## Mus musculus Kctd4, BTB/POZ domain-containing protein KCTD4

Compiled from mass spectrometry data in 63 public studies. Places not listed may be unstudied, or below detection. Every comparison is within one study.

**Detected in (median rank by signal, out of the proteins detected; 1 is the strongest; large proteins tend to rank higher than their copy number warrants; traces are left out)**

* dentate gyrus: #1600 of 4700 (1 study)
* dentate gyrus granule cell layer: #1500 of 3700 (1 study)
* hippocampal neurons: #2700 of 8000 (1 study)
* hippocampus: #2000 of 4500 (31 studies, middle half 1700 to 2200)
* saliva: #1700 of 2700 (1 study)
* NIH-3T3 cells: #3100 of 6800 (1 study)
* hippocampal CA pyramidal cell layer: #2500 of 3800 (1 study)
* cultured hippocampal neurons: #2700 of 4400 (1 study)
* brain: #3600 of 6300 (12 studies, middle half 2900 to 4000)
* prefrontal cortex: #3300 of 5500 (2 studies, 3300 to 3400)
* striatum: #4000 of 7800 (3 studies, 2700 to 4900)
* cerebral cortex: #4200 of 7000 (5 studies, 2600 to 4700)
* thalamus: #4800 of 8800 (1 study)
* gonadal white adipocytes: #4700 of 7600 (1 study)
* forebrain: #5000 of 7600 (1 study)
* kidney: #5400 of 8600 (2 studies, 3500 to 7400)
* primary neurons: #6200 of 9200 (1 study)
* liver: #7100 of 11000 (1 study)

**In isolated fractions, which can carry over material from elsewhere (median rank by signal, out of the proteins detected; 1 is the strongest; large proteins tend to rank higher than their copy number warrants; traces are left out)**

* hippocampus, cytosol: #1700 of 7800 (1 study)
* hippocampus, synaptosomes: #1700 of 8100 (1 study)

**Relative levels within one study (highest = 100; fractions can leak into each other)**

* hippocampus 100, cerebral cortex 35, cerebellum 18
* hippocampus 100, septum 85, striatum 36, frontal cortex 34, down to cerebellum 11

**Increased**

* imiquimod with vehicle gel vs vehicle gel only — back skin of adult mice — 2.3-fold (n=6)

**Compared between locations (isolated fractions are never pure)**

* cerebellum vs frontal cortex — Mus musculus — 3-fold lower (n=8)
* dentate gyrus granule cells vs CA pyramidal cells — Mus musculus — 3-fold higher (n=2)
* hippocampus vs cerebral cortex — Mus musculus — 3.7-fold higher (n=16)
* kidney vs brain — Mus musculus — 2.6-fold lower (n=2)
* liver vs brain — Mus musculus — 2.3-fold lower (n=2)